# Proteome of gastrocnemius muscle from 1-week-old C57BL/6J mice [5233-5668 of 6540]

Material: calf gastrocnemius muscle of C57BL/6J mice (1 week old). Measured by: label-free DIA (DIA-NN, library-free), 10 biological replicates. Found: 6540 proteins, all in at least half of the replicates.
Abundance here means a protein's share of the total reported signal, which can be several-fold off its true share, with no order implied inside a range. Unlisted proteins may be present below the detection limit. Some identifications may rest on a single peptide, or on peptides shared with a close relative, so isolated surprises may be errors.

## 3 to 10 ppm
Gene,Accession,Protein name
Aaas,P58742,Aladin
Aasdhppt,Q9CQF6,L-aminoadipate-semialdehyde dehydrogenase-phosphopantetheinyl transferase
Aatf,Q9JKX4,Protein AATF
Abcb1a,P21447,ATP-dependent translocase ABCB1
Abhd10,Q6PE15,"Palmitoyl-protein thioesterase ABHD10, mitochondrial"
Abi2,P62484,Abl interactor 2
Ablim3,Q69ZX8,Actin-binding LIM protein 3
Abr,Q5SSL4,Active breakpoint cluster region-related protein
Acad11,Q80XL6,Acyl-CoA dehydrogenase family member 11
Acsl5,Q8JZR0,Long-chain-fatty-acid--CoA ligase 5
Acss3,Q14DH7,"Acyl-CoA synthetase short-chain family member 3, mitochondrial"
Adam15,O88839,Disintegrin and metalloproteinase domain-containing protein 15
Afap1,Q80YS6,Actin filament-associated protein 1
Aftph,Q80WT5,Aftiphilin
Ak6,Q8VCP8,Adenylate kinase isoenzyme 6
Alg10b,Q3UGP8,"Dol-P-Glc:Glc(2)Man(9)GlcNAc(2)-PP-Dol alpha-1,2-glucosyltransferase"
Alkbh5,Q3TSG4,RNA demethylase ALKBH5
Amotl1,Q9D4H4,Angiomotin-like protein 1
Ankhd1,E9PUR0,Ankyrin repeat and KH domain-containing 1
Ankrd13a,Q80UP5,Ankyrin repeat domain-containing protein 13A
Arhgap25,Q8BYW1,Rho GTPase-activating protein 25
Arhgef40,Q3UPH7,Rho guanine nucleotide exchange factor 40
Armc10,Q9D0L7,Armadillo repeat-containing protein 10
Armh3,Q6PD19,Armadillo-like helical domain-containing protein 3
Ascc2,Q91WR3,Activating signal cointegrator 1 complex subunit 2
Asf1a,Q9CQE6,Histone chaperone ASF1A
Atg12,Q9CQY1,Ubiquitin-like protein ATG12
Atxn7l3b,Q3UD01,Ataxin-7-like protein 3B
Bcap29,Q61334,B-cell receptor-associated protein 29
Bid,P70444,BH3-interacting domain death agonist
Bop1,P97452,Ribosome biogenesis protein BOP1
Brd7,O88665,Bromodomain-containing protein 7
Bysl,O54825,Bystin
C5,P06684,Complement C5
Calcrl,Q9R1W5,Calcitonin gene-related peptide type 1 receptor
Capn7,Q9R1S8,Calpain-7
Castor2,Q8CAB8,Cytosolic arginine sensor for mTORC1 subunit 2
Cc2d1a,Q8K1A6,Coiled-coil and C2 domain-containing protein 1A
Ccdc80,Q8R2G6,Coiled-coil domain-containing protein 80
Ccdc88a,Q5SNZ0,Girdin
Ccdc97,Q9DBT3,Coiled-coil domain-containing protein 97
Cd1d1,P11609,Antigen-presenting glycoprotein CD1d1
Cdc37l1,Q9CZP7,Hsp90 co-chaperone Cdc37-like 1
Cdh2,P15116,Cadherin-2
Cdr2l,A2A6T1,Cerebellar degeneration-related protein 2-like
Cenpa,O35216,Histone H3-like centromeric protein A
Cep43,Q66JX5,Centrosomal protein 43
Cetn3,O35648,Centrin-3
Chd2,E9PZM4,Chromodomain-helicase-DNA-binding protein 2
Chd8,Q09XV5,Chromodomain-helicase-DNA-binding protein 8
Chuk,Q60680,Inhibitor of nuclear factor kappa-B kinase subunit alpha
Clcn1,Q64347,Chloride channel protein 1
Clp1,Q99LI9,Polyribonucleotide 5'-hydroxyl-kinase Clp1
Cnot2,Q8C5L3,CCR4-NOT transcription complex subunit 2
Cntnap3,E9PY62,Contactin-associated protein-like 3
Cog2,Q921L5,Conserved oligomeric Golgi complex subunit 2
Col6a5,A6H584,Collagen alpha-5(VI) chain
Cox16,Q9CR63,"Cytochrome c oxidase assembly protein COX16 homolog, mitochondrial"
Cpeb4,Q7TN98,Cytoplasmic polyadenylation element-binding protein 4
Crocc,Q8CJ40,Rootletin
Ctr9,Q62018,RNA polymerase-associated protein CTR9 homolog
Ctsg,P28293,Cathepsin G
Cyfip2,Q5SQX6,Cytoplasmic FMR1-interacting protein 2
Cyp2d22,Q9JKY7,Cytochrome P450
Dapk3,O54784,Death-associated protein kinase 3
Dcaf1,Q80TR8,DDB1- and CUL4-associated factor 1
Dchs1,E9PVD3,Protocadherin-16
Ddx47,Q9CWX9,Probable ATP-dependent RNA helicase DDX47
Derpc,P0CG14,Decreased expression in renal and prostate cancer protein
Diaph2,O70566,Protein diaphanous homolog 2
Dimt1,Q9D0D4,Dimethyladenosine transferase
Dnajc28,Q8VCE1,DnaJ homolog subfamily C member 28
Dnph1,Q80VJ3,5-hydroxymethyl-dUMP N-hydrolase
Dolk,Q8R2Y3,Dolichol kinase
Dtd1,Q9DD18,D-aminoacyl-tRNA deacylase 1
Dtnbp1,Q91WZ8,Dysbindin
Dvl2,Q60838,Segment polarity protein dishevelled homolog DVL-2
Dym,Q8CHY3,Dymeclin
Efhd1,Q9D4J1,EF-hand domain-containing protein D1
Ehmt2,Q9Z148,Histone-lysine N-methyltransferase EHMT2
Eif2ak2,Q03963,"Interferon-induced, double-stranded RNA-activated protein kinase"
Eif2d,Q61211,Eukaryotic translation initiation factor 2D
Eloa,Q8CB77,Elongin-A
Elp5,Q99L85,Elongator complex protein 5
Erbb2,P70424,Receptor tyrosine-protein kinase erbB-2
Ergic2,Q9CR89,Endoplasmic reticulum-Golgi intermediate compartment protein 2
Evl,P70429,Ena/VASP-like protein
Exog,Q8C163,"Nuclease EXOG, mitochondrial"
F10,O88947,Coagulation factor X
Fam168a,Q8BGZ2,Protein FAM168A
Fbxo6,Q9QZN4,F-box only protein 6
Fcsk,Q7TMC8,L-fucose kinase
Fhip2a,Q8CDM8,FHF complex subunit HOOK interacting protein 2A
Fn3k,Q9ER35,Fructosamine-3-kinase
Focad,A2AKG8,Focadhesin
Fsd1l,Q8BYN5,FSD1-like protein
Fuca1,Q99LJ1,Tissue alpha-L-fucosidase
Galt,Q03249,Galactose-1-phosphate uridylyltransferase
Gatb,Q99JT1,"Glutamyl-tRNA(Gln) amidotransferase subunit B, mitochondrial"
Gins3,Q9CY94,DNA replication complex GINS protein PSF3
Gnl3,Q8CI11,Guanine nucleotide-binding protein-like 3
Gnpat,P98192,Dihydroxyacetone phosphate acyltransferase
Gpc3,Q8CFZ4,Glypican-3
Gpr107,Q8BUV8,Protein GPR107
Gpt2,Q8BGT5,Alanine aminotransferase 2
Grb14,Q9JLM9,Growth factor receptor-bound protein 14
Gtf3c2,Q8BL74,General transcription factor 3C polypeptide 2
Gtf3c5,Q8R2T8,General transcription factor 3C polypeptide 5
Hcrtr2,P58308,Orexin receptor type 2
Hdac4,Q6NZM9,Histone deacetylase 4
Hectd4,E9Q2E4,HECT domain E3 ubiquitin protein ligase 4
Hic1,Q9R1Y5,Hypermethylated in cancer 1 protein
Hipk3,Q9ERH7,Homeodomain-interacting protein kinase 3
Hmbox1,Q8BJA3,Homeobox-containing protein 1
Hykk,Q5U5V2,Hydroxylysine kinase
Ifngr1,P15261,Interferon gamma receptor 1
Ift25,Q9D6H2,Intraflagellar transport protein 25 homolog
Igf1,P05017,Insulin-like growth factor 1
Igkv6-13,A0A075B5N7,Immunoglobulin kappa variable 6-13
IntS13,Q8QZV7,Integrator complex subunit 13
Ints4,Q8CIM8,Integrator complex subunit 4
Ipo8,Q7TMY7,Importin-8
Irgm1,Q60766,Immunity-related GTPase family M protein 1
Itfg1,Q99KW9,T-cell immunomodulatory protein
Itga4,Q00651,Integrin alpha-4
Itpkb,B2RXC2,Kinase
Jtb,O88824,Protein JTB
Kcnd1,Q03719,A-type voltage-gated potassium channel KCND1
Kcp,Q3U492,Kielin/chordin-like protein
Kctd15,Q8K0E1,BTB/POZ domain-containing protein KCTD15
Kdsr,Q6GV12,3-ketodihydrosphingosine reductase
Kiaa0319l,Q8K135,Dyslexia-associated protein KIAA0319-like protein
Kifbp,Q6ZPU9,KIF-binding protein
Kirrel1,Q80W68,Kin of IRRE-like protein 1
Klb,Q99N32,Beta-klotho
Klhl9,Q6ZPT1,Kelch-like protein 9
Larp4b,Q6A0A2,La-related protein 4B
Lnx1,O70263,E3 ubiquitin-protein ligase LNX
Lpcat1,Q3TFD2,Lysophosphatidylcholine acyltransferase 1
Lrrc15,Q80X72,Leucine-rich repeat-containing protein 15
Maea,Q4VC33,E3 ubiquitin-protein transferase MAEA
Magi1,Q6RHR9,"Membrane-associated guanylate kinase, WW and PDZ domain-containing protein 1"
Man1a2,P39098,"Mannosyl-oligosaccharide 1,2-alpha-mannosidase IB"
Manba,Q8K2I4,Beta-mannosidase
Mars2,Q499X9,"Methionine--tRNA ligase, mitochondrial"
Mcl1,P97287,Induced myeloid leukemia cell differentiation protein Mcl-1 homolog
Mdn1,A2ANY6,Midasin
Med21,Q9CQ39,Mediator of RNA polymerase II transcription subunit 21
Mettl16,Q9CQG2,RNA N(6)-adenosine-methyltransferase METTL16
Mgam,A0A571BF69,Maltase-glucoamylase
Mnat1,P51949,CDK-activating kinase assembly factor MAT1
Mrgbp,Q9DAT2,MRG/MORF4L-binding protein
Mt3,P28184,Metallothionein-3
Mtif2,Q91YJ5,"Translation initiation factor IF-2, mitochondrial"
Mtmr2,Q9Z2D1,"Phosphatidylinositol-3,5-bisphosphate 3-phosphatase MTMR2"
Mtss2,Q6P9S0,Protein MTSS 2
Mycbp2,Q7TPH6,E3 ubiquitin-protein ligase MYCBP2
Myd88,P22366,Myeloid differentiation primary response protein MyD88
Nanp,Q9CPT3,N-acylneuraminate-9-phosphatase
Nav1,Q8CH77,Neuron navigator 1
Ncaph,Q8C156,Condensin complex subunit 2
Ncf1,Q09014,Neutrophil cytosol factor 1
Ncoa1,P70365,Nuclear receptor coactivator 1
Nedd1,P33215,Protein NEDD1
Nf1,Q04690,Neurofibromin
Nfatc1,O88942,"Nuclear factor of activated T-cells, cytoplasmic 1"
Nfkb2,Q9WTK5,Nuclear factor NF-kappa-B p100 subunit
Nfkbia,Q9Z1E3,NF-kappa-B inhibitor alpha
Nrip2,Q9JHR9,Nuclear receptor-interacting protein 2
Nsmce2,Q91VT1,E3 SUMO-protein ligase NSE2
Ntaq1,Q80WB5,Protein N-terminal glutamine amidohydrolase
Oma1,Q9D8H7,"Metalloendopeptidase OMA1, mitochondrial"
Orai1,Q8BWG9,Calcium release-activated calcium channel protein 1
Osbpl2,Q8BX94,Oxysterol-binding protein-related protein 2
P2rx4,Q9JJX6,P2X purinoceptor 4
P33monox,Q9DBN4,Putative monooxygenase p33MONOX
Pacs2,Q3V3Q7,Phosphofurin acidic cluster sorting protein 2
Pag1,Q3U1F9,Phosphoprotein associated with glycosphingolipid-enriched microdomains 1
Pbk,Q9JJ78,Lymphokine-activated killer T-cell-originated protein kinase
Pcif1,P59114,mRNA (2'-O-methyladenosine-N(6)-)-methyltransferase
Pde4dip,Q80YT7,Myomegalin
Pde5a,Q8CG03,"cGMP-specific 3',5'-cyclic phosphodiesterase"
Pdgfra,P26618,Platelet-derived growth factor receptor alpha
Pdrg1,P59048,p53 and DNA damage-regulated protein 1
Pdzd11,Q9CZG9,PDZ domain-containing protein 11
Pdzd8,B9EJ80,PDZ domain-containing protein 8
Phf14,Q9D4H9,PHD finger protein 14
Pi4ka,E9Q3L2,Phosphatidylinositol 4-kinase alpha
Pigx,Q99LV7,"GPI alpha-1,4-mannosyltransferase I, stabilizing subunit"
Pir,Q9D711,Pirin
Plcl2,Q8K394,Inactive phospholipase C-like protein 2
Plekhf2,Q91WB4,Pleckstrin homology domain-containing family F member 2
Plxna2,P70207,Plexin-A2
Poglut1,Q8BYB9,Protein O-glucosyltransferase 1
Pold1,P52431,DNA polymerase delta catalytic subunit
Polr1g,Q76KJ5,DNA-directed RNA polymerase I subunit RPA34
Pop1,Q8K205,"Processing of 1, ribonuclease P/MRP family, (S. cerevisiae)"
Ppan,Q91YU8,Suppressor of SWI4 1 homolog
Ppargc1a,O70343,Peroxisome proliferator-activated receptor gamma coactivator 1-alpha
Prim2,P33610,DNA primase large subunit
Prkrip1,Q9CWV6,PRKR-interacting protein 1
Prmt3,Q922H1,Protein arginine N-methyltransferase 3
Prpsap2,Q8R574,Phosphoribosyl pyrophosphate synthase-associated protein 2
Psmg4,P0C7N9,Proteasome assembly chaperone 4
Ptcd2,Q8R3K3,"Pentatricopeptide repeat-containing protein 2, mitochondrial"
Ptpn2,Q06180,Tyrosine-protein phosphatase non-receptor type 2
Pus1,Q9WU56,Pseudouridylate synthase 1 homolog
Pusl1,A2ADA5,tRNA pseudouridine synthase-like 1
Q80WR5,Q80WR5,UPF0688 protein C1orf174 homolog
Q9D937,Q9D937,Uncharacterized protein C11orf98 homolog
Rab13,Q9DD03,Ras-related protein Rab-13
Ranbp9,P69566,Ran-binding protein 9
Rbbp6,P97868,E3 ubiquitin-protein ligase RBBP6
Rbp7,Q9EPC5,Retinoid-binding protein 7
Rchy1,Q9CR50,RING finger and CHY zinc finger domain-containing protein 1
Rel,P15307,Proto-oncogene c-Rel
Renbp,P82343,N-acylglucosamine 2-epimerase
Retreg2,Q6NS82,Reticulophagy regulator 2
Rfc1,P35601,Replication factor C subunit 1
Rgs3,Q9DC04,Regulator of G-protein signaling 3
Ring1,O35730,E3 ubiquitin-protein ligase RING1
Ripk3,Q9QZL0,Receptor-interacting serine/threonine-protein kinase 3
Ripor1,Q68FE6,Rho family-interacting cell polarization regulator 1
Rmnd1,Q8CI78,Required for meiotic nuclear division protein 1 homolog
Rps19bp1,Q8C6B9,Active regulator of SIRT1
Rrm2,P11157,Ribonucleoside-diphosphate reductase subunit M2
Rrp1b,Q91YK2,Ribosomal RNA processing protein 1 homolog B
S100b,P50114,Protein S100-B
Saraf,Q8R3Q0,Store-operated calcium entry-associated regulatory factor
Sbf1,Q6ZPE2,Myotubularin-related protein 5
Sbk2,P0C5K1,Serine/threonine-protein kinase SBK2
Sdc4,O35988,Syndecan-4
Sec11c,Q9D8V7,Signal peptidase complex catalytic subunit SEC11C
Senp3,Q9EP97,Sentrin-specific protease 3
Sh3d19,Q91X43,SH3 domain-containing protein 19
Slc12a9,Q99MR3,Solute carrier family 12 member 9
Slc25a17,O70579,Peroxisomal membrane protein PMP34
Slc33a1,Q99J27,Acetyl-coenzyme A transporter 1
Slc38a10,Q5I012,Solute carrier family 38 member 10
Slc4a1ap,E9PX68,"Solute carrier family 4 (anion exchanger), member 1, adaptor protein"
Slc7a2,P18581,Cationic amino acid transporter 2
Slc7a6os,Q7TPE5,Probable RNA polymerase II nuclear localization protein SLC7A6OS
Sltm,Q8CH25,SAFB-like transcription modulator
Smad1,P70340,Mothers against decapentaplegic homolog 1
Smpdl3a,P70158,Cyclic GMP-AMP phosphodiesterase SMPDL3A
Snx24,Q9CRB0,Sorting nexin-24
Specc1,Q5SXY1,Cytospin-B
Spin1,Q61142,Spindlin-1
Sppl2a,Q9JJF9,Signal peptide peptidase-like 2A
Sprtn,G3X912,DNA-dependent metalloprotease SPRTN
Stambp,Q9CQ26,STAM-binding protein
Stat5a,P42230,Signal transducer and activator of transcription 5A
Stk25,Q9Z2W1,Serine/threonine-protein kinase 25
Ston2,Q8BZ60,Stonin-2
Sumf1,Q8R0F3,Formylglycine-generating enzyme
Synj1,Q8CHC4,Synaptojanin-1
Tbc1d10a,P58802,TBC1 domain family member 10A
Tcn2,O88968,Transcobalamin-2
Tfb1m,Q8JZM0,"Dimethyladenosine transferase 1, mitochondrial"
Them4,Q3UUI3,Acyl-coenzyme A thioesterase THEM4
Tia1,P52912,Cytotoxic granule associated RNA binding protein TIA1
Timeless,Q9R1X4,Protein timeless homolog
Timm22,Q9CQ85,Mitochondrial import inner membrane translocase subunit Tim22
Timp2,P25785,Metalloproteinase inhibitor 2
Tmbim1,Q8BJZ3,Protein lifeguard 3
Tmem147,Q9CQG6,BOS complex subunit TMEM147
Tmem19,Q91W52,Transmembrane protein 19
Tmem35a,Q9D328,Novel acetylcholine receptor chaperone
Tmem59,Q9QY73,Transmembrane protein 59
Toe1,Q9D2E2,Target of EGR1 protein 1
Top2a,Q01320,DNA topoisomerase 2-alpha
Tor3a,Q9ER38,Torsin-3A
Tpbgl,Q8C013,Trophoblast glycoprotein-like
Tprg1l,Q9DBS2,Tumor protein p63-regulated gene 1-like protein
Tradd,Q3U0V2,Tumor necrosis factor receptor type 1-associated DEATH domain protein
Tram2,Q924Z5,Translocating chain-associated membrane protein 2
Trappc9,Q3U0M1,Trafficking protein particle complex subunit 9
Trav14d-1,A0A075B6A1,T cell receptor alpha variable 14D-1
Tubgcp2,Q921G8,Gamma-tubulin complex component 2
Tubgcp3,P58854,Gamma-tubulin complex component 3
Txlng,Q8BHN1,Gamma-taxilin
Ube2j1,Q9JJZ4,Ubiquitin-conjugating enzyme E2 J1
Ubr1,O70481,E3 ubiquitin-protein ligase UBR1
Ubr2,Q6WKZ8,E3 ubiquitin-protein ligase UBR2
Uhrf1,Q8VDF2,E3 ubiquitin-protein ligase UHRF1
Unc45a,Q99KD5,Protein unc-45 homolog A
Upf2,A2AT37,Regulator of nonsense transcripts 2
Usp25,P57080,Ubiquitin carboxyl-terminal hydrolase 25
Utp15,Q8C7V3,U3 small nucleolar RNA-associated protein 15 homolog
Vash1,Q8C1W1,Tubulinyl-Tyr carboxypeptidase 1
Vezf1,Q5SXC4,Vascular endothelial zinc finger 1
Vipas39,Q8BGQ1,Spermatogenesis-defective protein 39 homolog
Virma,A2AIV2,Protein virilizer homolog
Vps11,Q91W86,Vacuolar protein sorting-associated protein 11 homolog
Vps51,Q3UVL4,Vacuolar protein sorting-associated protein 51 homolog
Vps53,Q8CCB4,Vacuolar protein sorting-associated protein 53 homolog
Wac,Q924H7,WW domain-containing adapter protein with coiled-coil
Wdr11,Q8K1X1,WD repeat-containing protein 11
Wdr13,Q91V09,WD repeat-containing protein 13
Wdr6,Q99ME2,tRNA (34-2'-O)-methyltransferase regulator WDR6
Wdr75,Q3U821,WD repeat-containing protein 75
Wdr91,Q7TMQ7,WD repeat-containing protein 91
Wiz,O88286,Protein Wiz
Xpnpep3,B7ZMP1,Xaa-Pro aminopeptidase 3
Ypel5,P62700,Protein yippee-like 5
Zbtb7a,O88939,Zinc finger and BTB domain-containing protein 7A
Zdhhc17,Q80TN5,Palmitoyltransferase ZDHHC17
Zfyve19,Q9DAZ9,Abscission/NoCut checkpoint regulator
Zmiz1,Q6P1E1,Zinc finger MIZ domain-containing protein 1
Znf830,Q8R1N0,Zinc finger protein 830
Zswim4,Q8C7B8,Zinc finger SWIM domain-containing protein 4
Zswim8,Q3UHH1,Zinc finger SWIM domain-containing protein 8
Zzef1,Q5SSH7,Zinc finger ZZ-type and EF-hand domain-containing protein 1

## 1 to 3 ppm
Gene,Protein id,Description
Abitram,Q80ZQ9,Protein Abitram
Adam9,Q61072,Disintegrin and metalloproteinase domain-containing protein 9
Aifm2,Q8BUE4,Ferroptosis suppressor protein 1
Amdhd2,Q8JZV7,N-acetylglucosamine-6-phosphate deacetylase
Angel2,Q8K1C0,Protein angel homolog 2
Ankmy2,Q3TPE9,Ankyrin repeat and MYND domain-containing protein 2
Ankrd10,Q99LW0,Ankyrin repeat domain-containing protein 10
Apaf1,O88879,Apoptotic protease-activating factor 1
Arhgap31,A6X8Z5,Rho GTPase-activating protein 31
Arnt,P53762,Aryl hydrocarbon receptor nuclear translocator
Ascc1,Q9D8Z1,Activating signal cointegrator 1 complex subunit 1
Atf7ip,Q7TT18,Activating transcription factor 7-interacting protein 1
Atg16l1,Q8C0J2,Autophagy-related protein 16-1
Atn1,O35126,Atrophin-1
Atp11a,P98197,Phospholipid-transporting ATPase IH
Bcl9l,Q67FY2,B-cell CLL/lymphoma 9-like protein
Bin3,Q9JI08,Bridging integrator 3
Bms1,Q6PGF5,"BMS1 homolog, ribosome assembly protein (Yeast)"
Brd8,Q8R3B7,Bromodomain-containing protein 8
Carmil1,Q6EDY6,F-actin-uncapping protein LRRC16A
Castor1,Q9CWQ8,Cytosolic arginine sensor for mTORC1 subunit 1
Cdk9,Q99J95,Cyclin-dependent kinase 9
Chm,Q9QXG2,Rab proteins geranylgeranyltransferase component A 1
Cog3,Q8CI04,Conserved oligomeric Golgi complex subunit 3
Coro2b,Q8BH44,Coronin-2B
Cox11,Q6P8I6,"Cytochrome c oxidase assembly protein COX11, mitochondrial"
Cpxm1,Q9Z100,Probable carboxypeptidase X1
Cwf19l1,Q8CI33,CWF19-like protein 1
Cxxc1,Q9CWW7,CXXC-type zinc finger protein 1
Daglb,Q91WC9,Diacylglycerol lipase-beta
Dbr1,Q923B1,Lariat debranching enzyme
Ddx50,Q99MJ9,ATP-dependent RNA helicase DDX50
Desi1,Q9CQT7,Desumoylating isopeptidase 1
Dhx32,Q8BZS9,Putative pre-mRNA-splicing factor ATP-dependent RNA helicase DHX32
Dicer1,Q8R418,Endoribonuclease Dicer
Dipk2a,Q3USZ8,Divergent protein kinase domain 2A
Dnajc15,Q78YY6,DnaJ homolog subfamily C member 15
Dnajc16,Q80TN4,DnaJ homolog subfamily C member 16
Dock11,A2AF47,Dedicator of cytokinesis protein 11
Dtd2,Q8BHA3,D-aminoacyl-tRNA deacylase 2
E2f4,Q8R0K9,Transcription factor E2F4
Eepd1,Q3TGW2,Endonuclease/exonuclease/phosphatase family domain-containing protein 1
Elmod2,Q8BGF6,ELMO domain-containing protein 2
Fat4,Q2PZL6,Protocadherin Fat 4
Fbxo2,Q80UW2,F-box only protein 2
Fbxo43,Q8CDI2,F-box only protein 43
Fcn1,O70165,Ficolin-1
Fmnl1,Q9JL26,Formin-like protein 1
Gfpt2,Q9Z2Z9,Glutamine--fructose-6-phosphate aminotransferase [isomerizing] 2
Gon7,P0C8B4,EKC/KEOPS complex subunit GON7
Habp4,Q9JKS5,Intracellular hyaluronan-binding protein 4
Igf1r,Q60751,Insulin-like growth factor 1 receptor
Igkv9-124,A0A075B5K2,Immunoglobulin kappa chain variable 9-124
Ints5,Q8CHT3,Integrator complex subunit 5
Ints6,Q6PCM2,Integrator complex subunit 6
Ints8,Q80V86,Integrator complex subunit 8
Itgam,P05555,Integrin alpha-M
Josd2,Q9CR30,Josephin-2
Kank4,Q6P9J5,KN motif and ankyrin repeat domain-containing protein 4
Kin,Q8K339,DNA/RNA-binding protein KIN17
Lcn2,P11672,Neutrophil gelatinase-associated lipocalin
Lrch1,P62046,Leucine-rich repeat and calponin homology domain-containing protein 1
Ltbp1,Q8CG19,Latent-transforming growth factor beta-binding protein 1
Mad1l1,Q9WTX8,Mitotic spindle assembly checkpoint protein MAD1
Mcur1,Q9CXD6,Mitochondrial calcium uniporter regulator 1
Mgat1,P27808,"Alpha-1,3-mannosyl-glycoprotein 2-beta-N-acetylglucosaminyltransferase"
Mpv17,P19258,Mitochondrial inner membrane protein Mpv17
Mrpl51,Q9CPY1,Large ribosomal subunit protein mL51
Mrps10,Q80ZK0,Small ribosomal subunit protein uS10m
Mrps25,Q9D125,Small ribosomal subunit protein mS25
Mtss1,Q8R1S4,Protein MTSS 1
Ncor1,Q60974,Nuclear receptor corepressor 1
Nemf,Q8CCP0,Ribosome quality control complex subunit NEMF
Nf2,P46662,Merlin
Nol11,Q8BJW5,Nucleolar protein 11
Nol7,Q9D7Z3,U3 small nucleolar RNA-associated protein NOL7
Notch2,O35516,Neurogenic locus notch homolog protein 2
Nsa2,Q9CR47,Ribosome biogenesis protein NSA2 homolog
Nsmce4a,G3XA30,Non-structural maintenance of chromosomes element 4
Ntm,Q99PJ0,Neurotrimin
Otud7b,B2RUR8,OTU domain-containing protein 7B
Pak1ip1,Q9DCE5,p21-activated protein kinase-interacting protein 1
Phldb2,Q8K1N2,Pleckstrin homology-like domain family B member 2
Pik3ca,P42337,"Phosphatidylinositol 4,5-bisphosphate 3-kinase catalytic subunit alpha isoform"
Pithd1,Q8BWR2,PITH domain-containing protein 1
Plxna3,P70208,Plexin-A3
Pom121,Q8K3Z9,Nuclear envelope pore membrane protein POM 121
Primpol,Q6P1E7,DNA-directed primase/polymerase protein
Pten,O08586,"Phosphatidylinositol 3,4,5-trisphosphate 3-phosphatase and dual-specificity protein phosphatase PTEN"
Pum3,Q8BKS9,Pumilio homolog 3
Reep3,Q99KK1,Receptor expression-enhancing protein 3
Rnaseh2b,Q80ZV0,Ribonuclease H2 subunit B
Rngtt,O55236,mRNA-capping enzyme
Sbspon,Q3UPR9,Somatomedin-B and thrombospondin type-1 domain-containing protein
Scara3,Q8C850,Scavenger receptor class A member 3
Slc16a10,Q3U9N9,Monocarboxylate transporter 10
Snx33,Q4VAA7,Sorting nexin-33
Sp100,O35892,Nuclear autoantigen Sp-100
Spp1,P10923,Osteopontin
Spryd7,Q3TFQ1,SPRY domain-containing protein 7
Srpx,Q9R0M3,Sushi-repeat-containing protein SRPX
Ssna1,Q9JJ94,Microtubule nucleation factor SSNA1
Sting1,Q3TBT3,Stimulator of interferon genes protein
Sytl2,Q99N50,Synaptotagmin-like protein 2
Taf15,Q8BQ46,"TAF15 RNA polymerase II, TATA box binding protein (TBP)-associated factor"
Tars2,Q3UQ84,"Threonine--tRNA ligase, mitochondrial"
Tbx15,O70306,T-box transcription factor TBX15
Tm9sf1,Q9DBU0,Transmembrane 9 superfamily member 1
Tmem120a,Q8C1E7,Transmembrane protein 120A
Tmem41a,Q9D8U2,Transmembrane protein 41A
Tpbg,Q9Z0L0,Trophoblast glycoprotein
Tpx2,A2APB8,Targeting protein for Xklp2
Trip13,Q3UA06,Pachytene checkpoint protein 2 homolog
Tut7,Q5BLK4,Terminal uridylyltransferase 7
Usp16,Q99LG0,Ubiquitin carboxyl-terminal hydrolase 16
Usp2,O88623,Ubiquitin carboxyl-terminal hydrolase 2
Usp46,P62069,Ubiquitin carboxyl-terminal hydrolase 46
Utp4,Q8R2N2,U3 small nucleolar RNA-associated protein 4 homolog
Yif1a,Q91XB7,Protein YIF1A
Zbed3,Q9D0L1,Zinc finger BED domain-containing protein 3
Zdhhc20,Q5Y5T1,Palmitoyltransferase ZDHHC20
Zfand5,O88878,AN1-type zinc finger protein 5
Zmym2,Q9CU65,Zinc finger MYM-type protein 2